**Cupriavidus metallidurans Rmet_2985 – Putative barstar (Ribonuclease inhibitor)**

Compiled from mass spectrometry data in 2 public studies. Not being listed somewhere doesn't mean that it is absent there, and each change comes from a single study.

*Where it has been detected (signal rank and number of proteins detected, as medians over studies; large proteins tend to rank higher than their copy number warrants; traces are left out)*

* cultured cells | #1000 of 1900 (2 studies, 740 to 1300)

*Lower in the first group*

* Cupriavidus metallidurans CH34 cells in mineral water | copper ions (3 days) vs untreated | 2.3× (n=3)
* Cupriavidus metallidurans CH34 cells in mineral water | copper ions (4 days) vs untreated | 2.4× (n=3)